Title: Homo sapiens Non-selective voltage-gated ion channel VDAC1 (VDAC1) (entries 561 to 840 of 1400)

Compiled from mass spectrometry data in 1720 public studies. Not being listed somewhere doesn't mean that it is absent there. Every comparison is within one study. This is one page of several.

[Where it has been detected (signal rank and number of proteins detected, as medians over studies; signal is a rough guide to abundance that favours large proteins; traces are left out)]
urothelial cells | rank 320 of 7500 (1 study)
adipocytes | rank 220 of 3700 (2 studies, 220 to 230)
AGS cells | rank 270 of 5300 (3 studies, 190 to 510)
urothelial cells (Homo sapiens with BK polyomavirus) | rank 320 of 7500 (1 study)
astrocytes | rank 230 of 4000 (3 studies, 73 to 340)
KGN cells | rank 240 of 4100 (3 studies, 190 to 240)
pluripotent stem cells | rank 280 of 5600 (1 study)
LOUCY cells | rank 220 of 3600 (1 study)
iPSC-derived neural stem cells (Homo sapiens with Zika virus) | rank 140 of 1500 (1 study)
LPS141 cells | rank 300 of 6600 (1 study)
tubulointerstitium | rank 140 of 1300 (1 study)
terminal ileum | rank 150 of 1500 (1 study)
neural stem cell spheroids | rank 190 of 2600 (1 study)
pancreatic ductal adenocarcinoma cells | rank 140 of 1400 (1 study)
Expi293F cells | rank 220 of 3400 (1 study)
KG-1a cells | rank 290 of 6000 (1 study)
HMC3 cells | rank 340 of 8100 (2 studies, 74 to 600)
ChiPS4 cells | rank 240 of 3900 (1 study)
UT-7 cells | rank 290 of 5900 (1 study)
lung fibroblasts on scaffold | rank 75 of 390 (1 study)
OCI-AML2 cells | rank 280 of 5200 (2 studies, 260 to 290)
SK-N-BE(2) cells (Homo sapiens with Human alphaherpesvirus 3) | rank 280 of 5600 (1 study)
osteosarcoma cells | rank 320 of 7100 (1 study)
lymph node | rank 170 of 2000 (1 study)
HPAC cells | rank 190 of 2400 (3 studies, 150 to 400)
liver | rank 260 of 4700 (21 studies, middle half 200 to 360)
renal proximal tubular epithelial cells (Homo sapiens with BK polyomavirus) | rank 330 of 7500 (1 study)
2102Ep cells | rank 220 of 3200 (1 study)
PL-21 cells | rank 290 of 5700 (1 study)
HCCLM3 cells | rank 300 of 5800 (1 study)
N/TERT keratinocytes | rank 270 of 4700 (1 study)
frontal lobe | rank 210 of 3000 (1 study)
osteoblasts | rank 330 of 7100 (1 study)
DU145 cells | rank 310 of 6200 (2 studies, 280 to 330)
thoracic aorta | rank 320 of 6800 (1 study)
HT-29 cells | rank 330 of 7100 (6 studies, 190 to 1700)
prostate cancer cells | rank 270 of 4500 (4 studies, 71 to 610)
SK-HEP-1 cells | rank 240 of 3600 (1 study)
BEAS-2B cells | rank 200 of 2500 (3 studies, 98 to 300)
hepatic progenitor cells | rank 230 of 3400 (1 study)
sensorimotor cortex | rank 230 of 3200 (1 study)
brain microvascular endothelial cells | rank 280 of 4900 (5 studies, 200 to 370)
bone marrow stromal stem cells | rank 240 of 3700 (1 study)
OCI-Ly1 cells | rank 360 of 7900 (1 study)
high-grade glioma | rank 240 of 3500 (2 studies, 66 to 410)
MOLT-4 cells | rank 300 of 5600 (2 studies, 140 to 460)
RERF-LC-KJ cells | rank 230 of 3300 (1 study)
olfactory neuroepithelial cells | rank 220 of 2900 (1 study)
T2 cells | rank 280 of 4700 (1 study)
gastric tumor tissue | rank 160 of 1500 (1 study)
epidermis | rank 180 of 1900 (5 studies, 130 to 720)
HFE cells | rank 170 of 1700 (1 study)
amnion | rank 190 of 2100 (1 study)
ABC-1 cells | rank 240 of 3300 (1 study)
VL-17A cells | rank 330 of 6100 (1 study)
pancreatic stellate cells | rank 270 of 4200 (1 study)
breast tumor | rank 250 of 3700 (8 studies, middle half 110 to 400)
CD8+ T cells | rank 200 of 2400 (4 studies, 150 to 300)
meningioma | rank 170 of 1600 (2 studies, 150 to 180)
colon | rank 220 of 2700 (11 studies, middle half 170 to 300)
COR-L24 cells | rank 390 of 8500 (1 study)
testicular peritubular cells | rank 210 of 2600 (2 studies, 160 to 270)
2-cell embryo | rank 330 of 6100 (1 study)
monocyte-derived dendritic cells | rank 200 of 2100 (1 study)
HLE-B3 cells | rank 290 of 4600 (1 study)
middle temporal gyrus | rank 240 of 3200 (1 study)
esophagus | rank 230 of 2800 (6 studies, 170 to 320)
THP-1 cells (Homo sapiens with Mycobacterium marinum) | rank 240 of 3100 (1 study)
synovial fibroblasts | rank 200 of 2200 (3 studies, 200 to 1100)
A375R cells | rank 320 of 5600 (1 study)
NB4 cells | rank 300 of 4900 (2 studies, 250 to 350)
HGEK-16 gingival keratinocytes | rank 240 of 3100 (1 study)
iPSC-derived cardiomyocyte differentiation culture | rank 280 of 4400 (1 study)
RPE1 cells | rank 240 of 3000 (6 studies, 120 to 370)
TEX cells | rank 360 of 6800 (1 study)
HGEK-16 gingival keratinocytes (Homo sapiens with Aggregatibacter aphrophilus with Aggregatibacter actinomycetemcomitans) | rank 250 of 3300 (1 study)
hippocampal graft (Homo sapiens with Mus musculus) | rank 380 of 7600 (1 study)
EBC-1 cells | rank 310 of 5000 (2 studies, 290 to 330)
endothelial cells | rank 230 of 2700 (2 studies, 210 to 240)
MO3.13 cells | rank 190 of 1800 (4 studies, 130 to 280)
HFFF2 cells | rank 360 of 6700 (1 study)
ascending colon | rank 210 of 2300 (1 study)
colon organoids | rank 260 of 3300 (3 studies, 110 to 390)
proximal colon | rank 180 of 1600 (1 study)
colorectal adenoma | rank 320 of 5200 (2 studies, 300 to 340)
SW480 and SW620 cells | rank 270 of 3700 (1 study)
MAST109 cells | rank 420 of 8700 (1 study)
gingiva | rank 170 of 1400 (1 study)
thymus | rank 250 of 3100 (1 study)
iPSC-derived neuronal cells | rank 400 of 7600 (1 study)
urinary bladder | rank 250 of 3100 (2 studies, 200 to 300)
colon mucosa | rank 280 of 3700 (4 studies, 210 to 360)
BJ-5ta cells | rank 360 of 6400 (1 study)
HFFF2 cells (Homo sapiens with Human betaherpesvirus 5) | rank 380 of 6800 (1 study)
oocytes | rank 200 of 1900 (1 study)
blastocyst | rank 350 of 5800 (1 study)
H441 cells | rank 400 of 7600 (3 studies, 230 to 630)
ovarian carcinoma | rank 300 of 4400 (1 study)
foreskin fibroblasts | rank 250 of 3000 (3 studies, 150 to 680)
HGEK-16 gingival keratinocytes (Homo sapiens with Aggregatibacter actinomycetemcomitans) | rank 270 of 3300 (1 study)
colon goblet cells | rank 380 of 6800 (1 study)
iPSC-derived neural stem cells (Homo sapiens with Dengue virus) | rank 180 of 1500 (1 study)
U-937 cells | rank 330 of 4900 (7 studies, 190 to 1000)
A549-ACE2 cells (Homo sapiens with Severe acute respiratory syndrome coronavirus 2) | rank 360 of 5700 (3 studies, 300 to 370)
circulating osteoprogenitor cells | rank 250 of 2900 (1 study)
distal colon | rank 190 of 1600 (1 study)
pancreatic neuroendocrine neoplasm | rank 400 of 7000 (1 study)
LP-1 cells | rank 440 of 8100 (1 study)
AC16 cells | rank 390 of 6500 (2 studies, 260 to 520)
SGBS preadipocytes | rank 250 of 2600 (1 study)
pancreatic tumor stroma | rank 210 of 1900 (1 study)
trophoblast stem cells | rank 350 of 5200 (2 studies, 270 to 430)
LNCaP-abl cells | rank 210 of 1900 (1 study)
MRC-5 cells (Homo sapiens with Simian adenovirus Y25 with Severe acute respiratory syndrome coronavirus 2) | rank 380 of 5900 (1 study)
germinal vesicle oocytes | rank 390 of 6000 (1 study)
giant cell tumor of bone cells | rank 420 of 7000 (1 study)
epiretinal membrane | rank 170 of 1200 (1 study)
SNU-C5 cells (Homo sapiens with Escherichia coli) | rank 480 of 9100 (1 study)
AML blasts | rank 380 of 5800 (2 studies, 160 to 600)
bone marrow mesenchymal progenitor cells | rank 300 of 3500 (1 study)
PeTa cells | rank 310 of 3700 (1 study)
cancer cell lines | rank 420 of 6900 (2 studies, 160 to 690)
low-density neutrophils | rank 290 of 3200 (1 study)
A549-ACE2 cells | rank 380 of 5700 (3 studies, 290 to 460)
urothelial tumor cells | rank 310 of 3700 (1 study)
HaCaT cells | rank 250 of 2300 (10 studies, middle half 180 to 260)
SNU-C5 cells | rank 460 of 8000 (1 study)
HFFF-TERT fibroblasts (Homo sapiens with Human betaherpesvirus 5) | rank 440 of 7000 (2 studies, 320 to 550)
iPSC-derived neural stem cells | rank 200 of 1500 (1 study)
IMR-32 cells | rank 290 of 3200 (1 study)
OPM-2 cells | rank 470 of 8100 (1 study)
fibroblasts (Homo sapiens with Murine respirovirus) | rank 460 of 7300 (1 study)
platelets | rank 300 of 3100 (7 studies, 210 to 640)
A549-ACE2 cells (Homo sapiens with Severe acute respiratory syndrome-related coronavirus) | rank 410 of 5700 (1 study)
honeycomb cyst airway | rank 320 of 3500 (1 study)
melanoma | rank 470 of 7300 (3 studies, 440 to 1600)
mesangial cells | rank 450 of 6800 (1 study)
HGEK-16 gingival keratinocytes (Homo sapiens with Aggregatibacter aphrophilus) | rank 320 of 3300 (1 study)
oral squamous cell carcinoma | rank 370 of 4600 (1 study)
ES-2 cells | rank 380 of 4800 (1 study)
NBL-S cells | rank 340 of 3900 (1 study)
naive pluripotent stem cells | rank 360 of 4300 (1 study)
WaGa cells (Homo sapiens with Merkel cell polyomavirus) | rank 360 of 4200 (1 study)
chorionic villi | rank 190 of 1100 (2 studies, 140 to 240)
stratum corneum | rank 330 of 3500 (1 study)
epidermis of skin equivalent | rank 340 of 3700 (1 study)
A431/CCKBR cells | rank 330 of 3500 (1 study)
OE33 cells | rank 380 of 4600 (2 studies, 320 to 440)
ReN-derived astrocytes | rank 270 of 2300 (1 study)
GSC456 glioblastoma stem cells | rank 470 of 7000 (1 study)
umbilical cord blood | rank 270 of 2200 (1 study)
B-ALL cells | rank 240 of 1800 (1 study)
dental pulp stem cells | rank 380 of 4400 (1 study)
NIH:OVCAR-3 cells | rank 400 of 4900 (1 study)
BeWo b30 cells | rank 360 of 4000 (1 study)
myotubes | rank 290 of 2500 (3 studies, 77 to 300)
naive B cells | rank 330 of 3300 (2 studies, 260 to 400)
BJ fibroblasts | rank 290 of 2500 (1 study)
MDA-MB-435 cells | rank 260 of 2000 (1 study)
urothelial tumoroids | rank 360 of 3800 (1 study)
placental villi (Homo sapiens with Zika virus) | rank 330 of 3200 (1 study)
HFF-1 cells (Homo sapiens with Monkeypox virus) | rank 320 of 3000 (1 study)
aortic endothelial cells | rank 460 of 6100 (2 studies, 180 to 740)
memory T cells | rank 440 of 5500 (1 study)
NLF cells | rank 360 of 3600 (1 study)
jejunum | rank 77 of 160 (1 study)
thyroid | rank 260 of 1900 (3 studies, 230 to 530)
epithelial cells | rank 320 of 2900 (1 study)
oral squamous cell carcinoma tissue | rank 250 of 1700 (1 study)
embryo | rank 210 of 1200 (1 study)
lung | rank 350 of 3200 (10 studies, middle half 220 to 540)
macrophages | rank 370 of 3600 (2 studies, 89 to 650)
testis | rank 390 of 3900 (2 studies, 240 to 530)
myoblasts | rank 320 of 2700 (2 studies, 210 to 430)
subcutaneous adipose tissue | rank 340 of 3100 (4 studies, 330 to 650)
iris | rank 330 of 2800 (1 study)
U1 cells (Homo sapiens with Human immunodeficiency virus 1) | rank 500 of 6400 (1 study)
decidua | rank 280 of 1900 (1 study)
SaOS-2 cells | rank 470 of 5400 (2 studies, 240 to 700)
H292 cells | rank 260 of 1700 (1 study)
LN-18 cells | rank 300 of 2300 (1 study)
thyroid gland | rank 400 of 4000 (3 studies, 280 to 470)
mesenchymal stem cells | rank 450 of 4800 (4 studies, 31 to 1300)
IGROV1 cells | rank 470 of 5200 (1 study)
small airway | rank 330 of 2600 (1 study)
small intestine epithelium | rank 190 of 890 (1 study)
olfactory mucosa | rank 380 of 3300 (1 study)
uterosacral ligament | rank 200 of 870 (1 study)
cerebellar cortex | rank 220 of 1100 (2 studies, 58 to 390)
exocrine pancreas | rank 510 of 5800 (2 studies, 240 to 770)
SET-2 cells | rank 520 of 5900 (1 study)
maternal-fetal contact region | rank 230 of 1200 (1 study)
epithelium overlying fibroblastic foci | rank 340 of 2500 (1 study)
vertebral bone marrow | rank 190 of 760 (1 study)
cortex-derived Silk-Ovarioids | rank 160 of 580 (1 study)
pancreatic islets | rank 440 of 4100 (4 studies, 40 to 580)
HEK293T cells (Homo sapiens with Severe acute respiratory syndrome coronavirus 2) | rank 500 of 5200 (1 study)
bronchoalveolar lavage fluid | rank 390 of 3200 (2 studies, 46 to 730)
aortic valve | rank 420 of 3800 (1 study)
vertebra | rank 520 of 5700 (1 study)
HFF cells infected with parasites (Toxoplasma gondii with Homo sapiens) | rank 440 of 4000 (1 study)
RC-K8 cells | rank 620 of 7800 (1 study)
regulatory T cells | rank 400 of 3100 (1 study)
differentiated SH-SY5Y cells | rank 260 of 1300 (1 study)
bone marrow reticulocytes | rank 300 of 1700 (1 study)
CaOV3 cells | rank 510 of 5000 (1 study)
Mono-Mac-6 cells | rank 560 of 6000 (1 study)
vestibular schwannoma | rank 170 of 530 (1 study)
HCT-15 cells | rank 560 of 5900 (2 studies, 190 to 930)
BT-474 cells | rank 560 of 5800 (4 studies, 66 to 3200)
skin | rank 310 of 1800 (15 studies, middle half 250 to 420)
hematopoietic stem cells | rank 440 of 3500 (1 study)
breast | rank 380 of 2600 (5 studies, 200 to 500)
carotid atherosclerotic plaque | rank 410 of 3000 (2 studies, 310 to 520)
SiHa cells (Homo sapiens with Human papillomavirus type 16) | rank 470 of 3900 (1 study)
LM2 cells | rank 650 of 7400 (1 study)
MSTO-211H spheroids | rank 140 of 360 (1 study)
ovary | rank 460 of 3600 (2 studies, 430 to 480)
appendix | rank 340 of 2000 (1 study)
HCA2 fibroblasts | rank 340 of 2000 (1 study)
intervertebral disc | rank 290 of 1400 (1 study)
sperm | rank 390 of 2600 (9 studies, middle half 280 to 730)
medulla-derived Silk-Ovarioids | rank 190 of 580 (1 study)
dental pulp | rank 230 of 870 (1 study)
visceral adipose tissue | rank 370 of 2300 (3 studies, 320 to 620)
tumor | rank 620 of 6200 (1 study)
stem cell-derived cardiomyocyte aggregates | rank 490 of 4000 (1 study)
glomerulus | rank 340 of 1800 (5 studies, 300 to 720)
HMEC-1 cells | rank 450 of 3300 (1 study)
CD3+ T cells | rank 440 of 3100 (1 study)
bile | rank 360 of 2000 (2 studies, 340 to 370)
vertebra bone marrow | rank 590 of 5400 (1 study)
prostate | rank 400 of 2500 (5 studies, 180 to 520)
1BR3-hTERT cells | rank 690 of 7400 (1 study)
aortic smooth muscle cells | rank 590 of 5300 (1 study)
nasal mucosa | rank 400 of 2400 (2 studies, 380 to 410)
endometrial organoids | rank 270 of 1100 (1 study)
placental villi | rank 470 of 3200 (1 study)
vertebral bone | rank 160 of 360 (1 study)
duodenum | rank 300 of 1300 (2 studies, 170 to 430)
OCI cells | rank 450 of 2900 (1 study)
MM6 cells | rank 650 of 5900 (1 study)
H1792 cells | rank 460 of 2900 (1 study)
lung alveoli | rank 350 of 1700 (1 study)
anus | rank 440 of 2600 (1 study)
pancreatic stroma | rank 390 of 2000 (1 study)
adrenal gland | rank 690 of 6300 (3 studies, 120 to 920)
hESC-derived organoids | rank 740 of 7200 (1 study)
synovial membrane | rank 740 of 7000 (1 study)
endometrium | rank 560 of 4000 (1 study)
hair shaft | rank 190 of 440 (2 studies, 110 to 260)
BxPC-3 cells | rank 520 of 3300 (3 studies, 190 to 520)
infrarenal aorta | rank 430 of 2300 (1 study)
conventional CD4+ T cells | rank 500 of 3000 (1 study)
placenta | rank 360 of 1500 (2 studies, 250 to 460)
cortical plate | rank 460 of 2600 (1 study)
blood platelets | rank 400 of 1900 (3 studies, 270 to 400)
ventricular zone | rank 470 of 2600 (1 study)
stem cell-derived islets | rank 640 of 4700 (1 study)
pelvis | rank 700 of 5400 (1 study)
exocrine pancreas parenchyma | rank 480 of 2500 (1 study)
SCC61 cells | rank 550 of 3300 (1 study)
saliva (microbial community with Homo sapiens) | rank 320 of 1100 (1 study)
NCI-H292 cells | rank 440 of 2000 (1 study)
JSQ-3 cells | rank 560 of 3300 (1 study)
embryoid bodies | rank 840 of 7200 (1 study)
articular cartilage | rank 250 of 630 (3 studies, 130 to 580)
brain parenchyma | rank 240 of 570 (1 study)
coronary artery | rank 300 of 880 (1 study)
sural nerve | rank 300 of 920 (1 study)
RT-112 cells | rank 510 of 2600 (2 studies, 85 to 940)
gingival crevicular fluid (Homo sapiens with microbial community) | rank 500 of 2500 (1 study)
meninges | rank 530 of 2800 (2 studies, 180 to 890)
inner limiting membrane | rank 260 of 670 (1 study)
monocytes | rank 550 of 2900 (4 studies, 130 to 790)
ACH-3P cells | rank 520 of 2600 (1 study)
neutrophils | rank 560 of 2900 (5 studies, 290 to 790)
pancreas | rank 530 of 2600 (7 studies, 130 to 1700)
mitral valve | rank 450 of 1900 (2 studies, 330 to 570)
gastric tumor tissue immune cells | rank 420 of 1600 (1 study)